Title: Homo sapiens TIMM17A, Mitochondrial import inner membrane translocase subunit Tim17-A

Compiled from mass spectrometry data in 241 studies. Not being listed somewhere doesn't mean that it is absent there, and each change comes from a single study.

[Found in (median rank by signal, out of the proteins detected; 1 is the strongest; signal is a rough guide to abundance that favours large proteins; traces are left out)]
- OV231 cells [no. 860 of 7200 (1 study)]
- OVCAR-3 cells [no. 1200 of 7300 (1 study)]
- IMR-90 cells [no. 1600 of 7500 (1 study)]
- PEO1 cells [no. 1600 of 6300 (1 study)]
- SK-N-BE(2)-C cells [no. 1500 of 4700 (1 study)]
- OV81.2 cells [no. 1900 of 7200 (1 study)]
- T-REx-293 cells [no. 2000 of 7100 (2 studies, 950 to 3000)]
- prostate cancer cells [no. 2400 of 9600 (1 study)]
- trophectoderm-like cells [no. 2400 of 8600 (1 study)]
- ChiPS4 cells [no. 1700 of 3900 (1 study)]
- MelJuSo cells [no. 2300 of 6700 (1 study)]
- SK-BR-3 cells [no. 1700 of 3200 (1 study)]
- LUHMES cells [no. 2000 of 4700 (2 studies, 1500 to 2600)]
- HEK293 cells [no. 2400 of 6000 (16 studies, middle half 2100 to 3200)]
- MKN45 cells [no. 1600 of 2400 (1 study)]
- low-grade serous ovarian cancer cells [no. 1800 of 3400 (1 study)]
- breast cell lines [no. 1600 of 2300 (1 study)]
- DLD-1 cells [no. 2900 of 7800 (2 studies)]
- MNT-1 cells [no. 2500 of 5800 (2 studies, 2300 to 2700)]
- SCaBER cells [no. 2500 of 5400 (1 study)]
- SK-MEL-147 cells [no. 3000 of 8000 (1 study)]
- BLM cells [no. 3000 of 7700 (1 study)]
- cultured breast cell line [no. 2900 of 6900 (1 study)]
- U2OS cells [no. 2900 of 6900 (6 studies, 2000 to 4500)]
- CD4+ T cells [no. 3000 of 7700 (1 study)]
- Panc-1 cells [no. 3000 of 7200 (4 studies, 1800 to 5200)]
- induced pluripotent stem cells [no. 3000 of 7000 (4 studies, 1800 to 6200)]
- A549 cells (Homo sapiens with Severe acute respiratory syndrome coronavirus 2) [no. 1900 of 2900 (1 study)]
- A431 cells [no. 3300 of 7900 (1 study)]
- RD cells [no. 2600 of 5100 (1 study)]
- HUVEC-CS cells [no. 3000 of 5900 (1 study)]
- C-28/I2 cells [no. 2400 of 3800 (1 study)]
- RH36 cells [no. 2600 of 4300 (1 study)]
- MIA PaCa-2 cells [no. 3500 of 7800 (2 studies, 2500 to 4600)]
- gastric cancer cell lines [no. 3500 of 7500 (1 study)]
- K562 cells [no. 3300 of 6500 (8 studies, middle half 2800 to 3600)]
- NCI-H1975 cells [no. 3700 of 7900 (1 study)]
- HCT116 cells [no. 3300 of 6000 (18 studies, middle half 2500 to 3900)]
- LPS141 cells [no. 3400 of 6600 (1 study)]
- jejunal mucosa [no. 3400 of 6400 (1 study)]
- HT-1080 cells [no. 3000 of 5000 (1 study)]
- A1847 cells [no. 2800 of 4400 (1 study)]
- jejunal enterocytes [no. 3400 of 6200 (1 study)]
- microglia [no. 3800 of 7200 (1 study)]
- H4 cells [no. 3200 of 5100 (1 study)]
- K029A cells [no. 3500 of 6300 (1 study)]
- A375 cells [no. 3800 of 7100 (2 studies, 3700 to 3900)]
- AML cells [no. 3400 of 5700 (1 study)]
- HEK293T cells [no. 3700 of 6700 (6 studies, 2900 to 6500)]
- HL-60 cells [no. 3400 of 5600 (2 studies, 3000 to 3800)]
- jejunal enteroids [no. 3700 of 6700 (1 study)]
- umbilical vein endothelial cells [no. 3700 of 6500 (1 study)]
- A549 cells (Homo sapiens with Influenza B virus) [no. 3400 of 5300 (1 study)]
- HT-29 cells [no. 4200 of 8300 (2 studies, 2400 to 6000)]
- UM-UC-3 cells [no. 3300 of 5200 (1 study)]
- Jurkat cells [no. 3900 of 7000 (4 studies, 1600 to 5000)]
- D283 Med cells [no. 4600 of 9600 (1 study)]
- A549 cells [no. 4100 of 7500 (9 studies, middle half 2800 to 4600)]
- A549 cells (Homo sapiens with Human adenovirus C serotype 5) [no. 3600 of 5600 (1 study)]
- A549-ACE2 cells [no. 3600 of 5700 (1 study)]
- AC16 cells [no. 3900 of 6500 (2 studies, 3400 to 4300)]
- HAP1 cells [no. 4100 of 7100 (6 studies, 1800 to 6500)]
- MV4-11 cells [no. 3600 of 5500 (2 studies, 2600 to 4700)]
- HepG2 cells [no. 4400 of 8200 (3 studies, 2300 to 4800)]
- MDA-MB-231 cells [no. 4100 of 6800 (6 studies, 2800 to 4800)]
- A549-ACE2 cells (Homo sapiens with Severe acute respiratory syndrome coronavirus 2) [no. 3700 of 5700 (1 study)]
- SK-MEL-2 cells [no. 4000 of 6600 (1 study)]
- A673 cells [no. 4000 of 6300 (1 study)]
- DU145 cells [no. 3900 of 6000 (1 study)]
- T47D cells [no. 4200 of 6900 (1 study)]
- skin organoid epidermis [no. 4300 of 7100 (1 study)]
- PSN1 cells [no. 4800 of 8900 (1 study)]
- monocyte-derived macrophages [no. 4000 of 6300 (2 studies, 4000 to 4100)]
- BT-549 cells [no. 4300 of 7000 (1 study)]
- renal proximal tubular epithelial cells [no. 4100 of 6400 (1 study)]
- RKO cells [no. 4000 of 5900 (3 studies, 2100 to 4000)]
- PC-3 cells [no. 4300 of 7000 (2 studies, 3900 to 4800)]
- 22Rv1 cells [no. 4000 of 6000 (3 studies, 2400 to 4500)]
- Huh7 cells [no. 4400 of 7200 (1 study)]
- MM6 cells [no. 4000 of 5900 (1 study)]
- fibroblasts [no. 4100 of 6200 (2 studies, 3300 to 4900)]
- Ramos cells [no. 4300 of 6800 (1 study)]
- NCI-H2030 cells [no. 4100 of 6200 (1 study)]
- MDA-MB-468 cells [no. 4900 of 8800 (2 studies, 3200 to 6700)]
- PLB-985 cells [no. 4000 of 5900 (1 study)]
- MCF10A cells [no. 4500 of 7300 (2 studies, 4400 to 4600)]
- renal proximal tubular epithelial cells (Homo sapiens with BK polyomavirus) [no. 4200 of 6400 (1 study)]
- KM12 cells [no. 4400 of 6700 (1 study)]
- U-937 cells [no. 4100 of 5800 (1 study)]
- OVCAR-8 cells [no. 4200 of 6000 (1 study)]
- hTERT RPE-1 cells [no. 4600 of 7100 (1 study)]
- SH-SY5Y cells [no. 5400 of 9400 (1 study)]
- LNCaP cells [no. 4500 of 6400 (4 studies, 3700 to 5500)]
- mesenchymal stem cells [no. 4600 of 6800 (1 study)]
- SW480 cells [no. 5000 of 7900 (3 studies, 3700 to 6100)]
- Calu-3 cells [no. 4900 of 7400 (2 studies, 4800 to 5000)]
- NCI-H1568 cells [no. 4800 of 7200 (1 study)]
- SU.86.86 cells [no. 5100 of 7900 (1 study)]
- LM2 cells [no. 4900 of 7400 (1 study)]
- QBI-293 cells [no. 4800 of 7000 (1 study)]
- Caco-2 cells [no. 5000 of 7400 (1 study)]
- SW1463 cells [no. 5600 of 8600 (1 study)]
- Caco-2 cells (Homo sapiens with Severe acute respiratory syndrome coronavirus 2) [no. 5200 of 7400 (1 study)]
- MCF-7 cells [no. 5400 of 7800 (7 studies, 2900 to 6000)]
- head and neck squamous cell carcinoma tumor [no. 6000 of 9200 (1 study)]
- Flp-In T-REx 293 cells [no. 5700 of 8300 (1 study)]
- KYSE-270 cells [no. 5800 of 8300 (1 study)]
- cultured cancer cells [no. 5800 of 8300 (1 study)]
- SNU-C5 cells (Homo sapiens with Escherichia coli) [no. 6100 of 9100 (1 study)]
- SK-MEL-28 cells [no. 6800 of 11000 (1 study)]

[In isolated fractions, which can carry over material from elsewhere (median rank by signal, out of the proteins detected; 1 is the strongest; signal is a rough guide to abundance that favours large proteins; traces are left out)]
- K562 cells, mitochondria insoluble fraction [no. 290 of 2700 (1 study)]
- HCT116 cells, mitochondria [no. 450 of 2700 (1 study)]
- HEK293 cells, mitochondria [no. 580 of 2900 (3 studies, 430 to 1100)]
- HAP1 cells, mitochondria [no. 580 of 2700 (1 study)]
- Kelly cells, plasma membrane [no. 650 of 3400 (1 study)]
- HEK293T cells, mitochondria [no. 620 of 2800 (2 studies, 520 to 720)]
- SHEP21N cells, membranes [no. 680 of 3200 (1 study)]
- K562 cells, mitochondria soluble fraction [no. 620 of 2200 (1 study)]
- SK-N-AS cells, plasma membrane [no. 1000 of 4400 (1 study)]
- SK-N-BE(2)-C cells, plasma membrane [no. 1100 of 4900 (1 study)]
- K562 cells, mitochondria [no. 940 of 3100 (1 study)]
- IMR-90 cells, soluble fraction [no. 1500 of 7100 (1 study)]

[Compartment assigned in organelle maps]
- mitochondrion [NCI-H1568 cells, NCI-H1975 cells, NCI-H2009 cells, NCI-H727 cells, Flp-In 293 cells, liver, HEK293 cells, SGBS adipocytes, A549 cells]
- mitochondrial membrane [HCC827 cells, MCF7 cells, NCI-H322 cells]

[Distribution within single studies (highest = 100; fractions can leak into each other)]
- autonomic ganglia cancer cell lines 100, pleura cancer cell lines 90, endometrium cancer cell lines 80, esophagus cancer cell lines 75, down to thyroid cancer cells 23
- HCC1599 cells 100, MDA-MB-468 cells 85, HCC1937 cells 82, HCC2157 cells 66, down to SUM185PE cells 37
- 697 cells 100, A3 cells 98, KARPAS-45 cells 83, MN-60 cells 70, down to TMD5 cells 31
- HuH-1 cells 100, Hep3B cells 98, HuH-6 cells 86, PH5CH hepatocytes 67, down to SNU-387 cells 6
- NCI-H2030 cells 100, LPS141 cells 95, BLM cells 92, SK-MEL-147 cells 91, down to MCF7 cells 24
- HuH-1 cells 100, Hep3B cells 98, Huh-6 cells 86, PH5CH cells 66, down to SNU-387 cells 5
- K562 cells 100, NOMO-1 cells 70, MOLM-16 cells 42
- fractions of MDA-MB-231 cells: motile vesicles 100, blebbisomes 75, large extracellular vesicles 21

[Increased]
- A922500 (DGAT1 inhibitor, 72 h) vs untreated — human A375 melanoma cells — 3x (n=3)
- riboflavin-deficient vs 1 µM riboflavin medium, 144 h — human A375 melanoma cells — 1.7x (n=5)
- osteogenic induction for 14 days vs growth medium (day 0), mock control cells — human ASC/TERT1 adipose-derived mesenchymal stem cells carrying an empty vector — 2.4x (n=3)
- EBV infection (2 days) vs uninfected — primary B cells isolated from human peripheral blood and cultured — 7.4x (n=3)
- EBV infection (4 days) vs uninfected — primary B cells isolated from human peripheral blood and cultured — 4.2x (n=3)
- EBV infection (7 days) vs uninfected — primary B cells isolated from human peripheral blood and cultured — 3.4x (n=3)
- EBV infection (14 days) vs uninfected — primary B cells isolated from human peripheral blood and cultured — 3x (n=3)
- EBV infection (28 days) vs uninfected — primary B cells isolated from human peripheral blood and cultured — 3x (n=3)
- ancestral SARS-CoV-2 (7 days) vs not infected — human Calu-3 lung adenocarcinoma cells — 1.4x (n=3)
- omipalisib vs DMSO — CT5-3hTERT cancer-associated fibroblast spheroids — 2.3x (n=3)
- YME1L siRNA vs control siRNA, in wild type — mitochondria isolated from human HEK293 cells — 1.9x (n=3)
- YME1L siRNA vs control siRNA, in Tim8b knockout — mitochondria isolated from human HEK293 cells — 1.6x (n=3)
- TIMM50 wild-type re-expression (doxycycline) vs TIMM50 mutant — human Flp-In T-REx 293 (HEK293) cells — 1.9x (n=3)
- MFN2-FLAG re-expression vs MFN2 knockout — human HEK293 cells — 2.1x (n=5)
- CerS6-Flag transfection vs empty vector — human HEK293T cells — 1.6x (n=4)
- MG132 (from 2 h after infection) vs no MG132, in vaccinia virus infection at 12 h — human HFFF-TERT fibroblasts — 1.4x (n=3)
- day 17 of differentiation vs day 0 iPSCs — human Ff-I01 iPSCs differentiated into hepatocyte-like cells in 2D culture — 2.1x (n=2)
- day 21 of differentiation vs day 0 iPSCs — human Ff-I01 iPSCs differentiated into hepatocyte-like cells in 2D culture — 1.6x (n=3)
- CDS2 knockout vs control sgRNA — human K562 leukemia cells — 1.7x (n=4)
- stimulation (anti-CD3/CD28, IL-12, IL-18, 18 h) vs IL-2 only — IL-2 expanded human MAIT cells isolated from blood and cultured — 4.6x (n=4)
- TR-57 (150 nM, 48 h) vs DMSO vehicle — human MDA-MB-231 triple-negative breast cancer cells — 2.7x (n=11)
- WEHI-092 (10 µM, 24 h) vs DMSO — human MDA-MB-231 breast cancer cells — 1.9x (n=5)
- WEHI-092 (24 h) vs DMSO — human MDA-MB-231 breast cancer cells — 1.9x (n=5)
- MZ1-resistant vs parental — human SUM159 breast cancer cells — 2.2x (n=4)
- TBXT-inhibiting DARPin D4 vs control DARPin E3_5, both with non-targeting sgRNA — human UM-Chor1 chordoma cells expressing Cas9 — 2.6x (n=3)
- TBXT-inhibiting DARPin D4 vs control DARPin E3_5, both with IGFBP3 knockout — human UM-Chor1 chordoma cells expressing Cas9 — 1.6x (n=3)

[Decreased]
- dBET6-resistant vs parental — human A1847 ovarian cancer cells — 2.3x (n=4)
- thalidomide-degrader-resistant vs parental — human A1847 ovarian cancer cells — 1.7x (n=4)
- gefitinib (48 h) vs untreated, both with control siRNA — human A431 epidermoid carcinoma cells — 2.1x (n=3)
- PR8 wild-type influenza A virus infection vs mock — human A549 cells — quantified only in mock (n=6)
- RTCB knockout vs non-targeting control, both pre-treated with interferon alpha — human A549 lung adenocarcinoma cells pre-treated with interferon alpha — 3.5x (n=4)
- cisplatin vs dimethylformamide vehicle — human A549 lung carcinoma cells — 1.7x (n=5)
- SARS-CoV-2 infection (24 h) vs mock — human Calu-3 cells — 1.8x (n=3)
- ancestral SARS-CoV-2 (3 days) vs UV-inactivated ancestral virus — human Calu-3 lung adenocarcinoma cells — 1.5x (n=3)
- ancestral SARS-CoV-2 (3 days) vs not infected — human Calu-3 lung adenocarcinoma cells — 1.6x (n=3)
- alpha variant SARS-CoV-2 (3 days) vs not infected — human Calu-3 lung adenocarcinoma cells — 1.5x (n=3)
- doxycycline-induced EWSR1-FLI1 knockdown vs untreated — human CHLA-10 Ewing sarcoma cells with doxycycline-inducible EWSR1-FLI1 shRNA — 1.5x (n=3)
- Torin vs DMSO — cultured human cells (FamC set) — 2.3x (n=4)
- embryoid body differentiation vs undifferentiated stem cells — embryoid bodies differentiated from human H9 embryonic stem cells vs human H9 embryonic stem cells — 1.9x (n=3)
- doxycycline-induced EWSR1-FLI1 knockdown vs untreated — human EW-22 Ewing sarcoma cells with doxycycline-inducible EWSR1-FLI1 shRNA — 1.6x (n=3)
- gefitinib-resistant HCC827/GR vs parental HCC827 — human HCC827 lung adenocarcinoma cells — 2.6x (n=3)
- ATP5MG-tFT expression vs no fusion protein — human HEK293 Flp-In T-REx cells — 1.5x (n=4)
- BI03058451 (1 µM, 24 h) vs DMSO — human HEK293 cells — 3.4x (n=3)
- cycloheximide (100 µg/ml, 24 h) vs DMSO — human HEK293 cells — 3.8x (n=3)
- CC-885 (1 µM, 24 h) vs DMSO — human HEK293 cells — 3.2x (n=3)
- MFN2 knockout vs wild type — human HEK293 cells — 2.5x (n=5)
- COX6B1 knockout vs wild type — human HEK293 cells — 2.1x (n=3)
- doxycycline-induced SPG7 E409Q vs uninduced (DMSO) — human HEK cells with inducible His-tagged SPG7 — 1.9x (n=5)
- DMAC1 knockout vs wild type — human HEK293T cells — quantified only in wild type (n=3)
- NDUFA8 knockout vs wild type — human HEK293T cells — 1.6x (n=3)
- NDUFAF4 knockout vs wild type — human HEK293T cells — 1.9x (n=3)
- 14 days on 2D polystyrene vs day 0 — CD34-positive hematopoietic stem cells from mobilized peripheral blood of healthy donors, expanded in vitro — 1.9x (n=4)
- 14 days on 3D PDMS scaffolds vs day 0 — CD34-positive hematopoietic stem cells from mobilized peripheral blood of healthy donors, expanded in vitro — 2.1x (n=4)
- diclofenac plus interleukin-6 vs interleukin-6 alone — human HepG2 hepatoma cells — 1.6x (n=3)
- diclofenac vs DMSO vehicle — human HepG2 hepatoma cells — 1.6x (n=3)
- venetoclax-azacitidine resistant subline vs parental — human HL-60 acute myeloid leukemia cells — 1.6x (n=4)
- narciclasine (24 h) vs DMSO — human HMC3 microglial cells — 1.9x (n=3)
- Torin2 (24 h) vs DMSO — human HMC3 microglial cells — 1.5x (n=3)
- PHD2 and GSTP1 double knockout vs control — human HT29 colorectal cancer cells — 2.2x (n=3)
- 10 mM FAC with copper vs untreated — human Huh7 hepatoma cells — 2x (n=4)
- 10 mM FAC with copper vs 10 mM FAC alone — human Huh7 hepatoma cells — 2.1x (n=4)
- replicative senescent vs proliferative — NP-40-soluble fraction of human IMR90 lung fibroblasts — 1.5x (n=4)
- serum starvation (0.01% FBS, 1 day) vs complete medium — proliferative early-passage human IMR90 lung fibroblasts — 2x (n=3)
- induced hepatocytes vs iPSCs, both control — induced hepatocytes differentiated from human iPSCs in culture vs human induced pluripotent stem cells — 4.1x (n=5)
- day 4 vs day 0 of neuronal differentiation — H9 human embryonic stem cells differentiating into induced neurons by NGN2 induction — 2.5x (n=2)
- day 6 vs day 0 of neuronal differentiation — H9 human embryonic stem cells differentiating into induced neurons by NGN2 induction — 3.1x (n=2)
- day 8 vs day 0 of neuronal differentiation — H9 human embryonic stem cells differentiating into induced neurons by NGN2 induction — 3.1x (n=2)
- day 10 vs day 0 of neuronal differentiation — H9 human embryonic stem cells differentiating into induced neurons by NGN2 induction — 3.6x (n=2)
- day 12 vs day 0 of neuronal differentiation — H9 human embryonic stem cells differentiating into induced neurons by NGN2 induction — 3.7x (n=2)
- day 7 of neuronal induction vs undifferentiated iPSCs — human iPSC-derived cells carrying doxycycline-inducible NGN2, cultured feeder-free — 3.3x (n=3)
- day 14 of neuronal induction vs undifferentiated iPSCs — human iPSC-derived cells carrying doxycycline-inducible NGN2, cultured feeder-free — 2.7x (n=3)
- iPSC 201B7 vs parental dermal fibroblasts — human induced pluripotent stem cells 201B7 vs human dermal fibroblasts HDF1388 in culture — 1.8x (n=3)
- day 17 of differentiation vs day 0 — human induced pluripotent stem cells differentiated into keratinocytes in culture — 2.3x (n=5)
- 10 nM R1881 vs ethanol vehicle — human LNCaP cells grown in charcoal-stripped serum medium — 1.7x (n=3)
- day 15 of differentiation vs day 0, wild type — human LUHMES cells differentiated towards neurons in culture — 8.6x (n=3)
- tamoxifen-resistant (TAMR) vs parental, both serum-starved and unstimulated — human MCF7 breast cancer cells — 2.2x (n=3)
- long-term estrogen-deprived (LTED) cells in their own estrogen-free medium vs parental cells in normal medium — human MCF7 breast cancer cells — 1.7x (n=3)
- long-term estrogen deprivation vs parental regular medium — human MCF7 breast cancer cells — 1.7x (n=3)
- palbociclib (7 days) vs DMSO, in serum-containing medium — human MDA-MB-231 breast cancer cells — 1.4x (n=2)
- palbociclib (7 days) vs DMSO, serum-free medium for the last 24 h — human MDA-MB-231 breast cancer cells — 1.3x (n=3)
- radioresistant vs parental (radiosensitive) — human MDA-MB-231 triple-negative breast cancer cells — 3x (n=3)
- doxycycline-induced EWSR1-FLI1 knockdown vs untreated — human MHH-ES-1 Ewing sarcoma cells with doxycycline-inducible EWSR1-FLI1 shRNA — 1.8x (n=3)
- IFN-γ (24 h) vs no IFN-γ, both with PTP4A1 siRNA — human NCI-H1944 lung adenocarcinoma cells — 1.3x (n=3)
- IFN-γ (48 h) vs no IFN-γ, both with PTP4A1 siRNA — human NCI-H1944 lung adenocarcinoma cells — 1.5x (n=3)
- DOT1L inhibitor vs DMSO — human OCI-Ly8 diffuse large B cell lymphoma cells — 1.6x (n=4)
- 5 uM brequinar (24 h) vs DMSO — human PaTu-8988T pancreatic cancer cells — 2.3x (n=3)
- hypoxia (1% O2, 24 h) vs normoxia (20% O2, 24 h) — primary proximal tubular epithelial cells cultured from human kidney — 1.5x (n=3)
- doxycycline-induced EWSR1-FLI1 knockdown vs untreated — human RD-ES Ewing sarcoma cells with doxycycline-inducible EWSR1-FLI1 shRNA — 2.2x (n=3)
- day 3 vs day 0 of neuronal induction, 2D culture — human ReNcell neural stem cells differentiated into neurons — 2.4x (n=2)
- day 8 vs day 0 of neuronal induction, 2D culture — human ReNcell neural stem cells differentiated into neurons — 2.6x (n=2)
- day 18 vs day 0 of neuronal induction, 2D culture — human ReNcell neural stem cells differentiated into neurons — 1.7x (n=2)
- day 8 vs day 0 of neuronal induction, 3D culture — human ReNcell neural stem cells differentiated into neurons — 1.6x (n=2)
- day 18 vs day 0 of neuronal induction, 3D culture — human ReNcell neural stem cells differentiated into neurons — 1.7x (n=2)
- 10 µM TCBPA vs DMSO (4 days) — in vitro differentiated human SGBS adipocytes — 1.6x (n=4)
- 10 µM TCBPA vs DMSO (8 days) — in vitro differentiated human SGBS adipocytes — 1.6x (n=4)
- differentiated vs undifferentiated, wild type — human SH-SY5Y neuroblastoma cells — 2.4x (n=3)
- retinoic acid then retinoic acid plus TPA in 10% FBS for 6 days vs undifferentiated — human SH-SY5Y neuroblastoma cells — 3.5x (n=3)
- doxycycline-induced EWSR1-FLI1 knockdown vs untreated — human SK-ES-1 Ewing sarcoma cells with doxycycline-inducible EWSR1-FLI1 shRNA — 1.6x (n=3)
- hypoxia vs normoxia, both at pH 7.4 — human SW1222 colorectal cancer cells — 2.4x (n=3)
- hypoxia vs normoxia, both at pH 6.4 — human SW1222 colorectal cancer cells — 2.6x (n=3)
- SW620 vs SW480 cells — human SW620 colorectal adenocarcinoma cells vs human SW480 colorectal adenocarcinoma cells — 2.3x (n=3)
- MVA infection (12 h) vs mock-infected (12 h) — PMA-differentiated human THP-1 macrophages — 1.5x (n=2)
- MVA infection with cytosine arabinoside (12 h) vs mock-infected (12 h) — PMA-differentiated human THP-1 macrophages — 1.5x (n=2)
- 2% DMSO vs N2B27 medium without DMSO — human naive pluripotent stem cells differentiated in 2D culture toward trophectoderm — 1.9x
- DON vs untreated — human U1 promonocytic cells latently infected with HIV-1 — 1.4x (n=3)
- DON plus prostratin vs untreated — human U1 promonocytic cells latently infected with HIV-1 — 1.7x (n=3)
- H2O2 (60 min) vs untreated — chromatin fraction of human U2OS cells — quantified only in untreated (n=4)

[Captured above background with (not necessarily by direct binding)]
- StcE E447D pull-down vs unenriched lysate — StcE E447D mucin pull-downs from human Capan-2 pancreatic cancer cell lysate vs human Capan-2 pancreatic cancer cell lysate — 35x (n=3)
- x-alk-TA probe with UV vs without UV — neutravidin pull-downs of clicked probe-labeled proteins from human epithelial cancer cells — 3.1x (n=4)
- FLAG-SFXN4 pull-down vs control pull-down — anti-FLAG pull-downs from human HEK293 cells — 17x (n=3)
- COX4-FLAG pull-down vs untagged control — anti-FLAG pull-downs from human HEK293 cells — quantified only in COX4-FLAG WT (n=3)
- FLAG-TOM20 pull-down vs control pull-down — anti-FLAG pull-downs of mitochondria from human HEK293 Flp-In T-REx cells — 7.8x (n=4)
- TOMM22-FLAG pull-down vs empty vector pull-down — anti-FLAG pull-downs from mitochondria of human HEK293T cells — 6.5x (n=4)
- AFG3L2-His pull-down vs cells without His-tagged bait — anti-His pull-downs from human HEK293T Flp-In T-REx cells after DSP cross-linking and digitonin lysis — 21x (n=4)
- AFG3L2 E408Q-His pull-down vs cells without His-tagged bait — anti-His pull-downs from human HEK293T Flp-In T-REx cells after DSP cross-linking and digitonin lysis — 9.1x (n=4)
- Flag-UBL3 pull-down vs Flag empty vector — anti-FLAG pull-downs from human MDA-MB-231 cells — quantified only in Flag-UBL3 (n=3)
- probe 1 vs Navtemadlin alone without probe — streptavidin-enriched proteins from human SJSA-1 cells photo-crosslinked with clickable probes — quantified only in Probe 1 (n=4)
- probe 2 vs Navtemadlin alone without probe — streptavidin-enriched proteins from human SJSA-1 cells photo-crosslinked with clickable probes — quantified only in Probe 2 (n=4)
- OB-b3 probe (1 µM) vs null probe (20 µM) — biotin-azide Neutravidin pull-downs of photo-crosslinked probe-labelled proteins from human SJSA-1 cells — quantified only in OB-b3 probe (n=4)
- OP-1 probe (10 µM) vs null probe (20 µM) — biotin-azide Neutravidin pull-downs of photo-crosslinked probe-labelled proteins from human SJSA-1 cells — quantified only in OP-1 probe (n=4)
- PP-2 probe (5 µM) vs null probe (20 µM) — biotin-azide Neutravidin pull-downs of photo-crosslinked probe-labelled proteins from human SJSA-1 cells — quantified only in PP-2 probe (n=4)
- probe PP-2 vs parent compound without probe — biotin-neutravidin enrichments of photo-crosslinked, clicked proteins from human SJSA-1 osteosarcoma cells — quantified only in probe (n=4)
- APEX2-ULK1-K46I vs APEX2 alone, both tethered to mitochondria — APEX2 proximity-labelling streptavidin pull-downs from human U2OS Flp-In T-REx cells expressing mitochondria-anchored FRB-FIS1 — 5.1x (n=3)

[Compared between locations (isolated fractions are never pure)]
- MoVes vs small EVs — extracellular vesicles from human MDA-MB-231 breast cancer cells — quantified only in MoVes (n=3)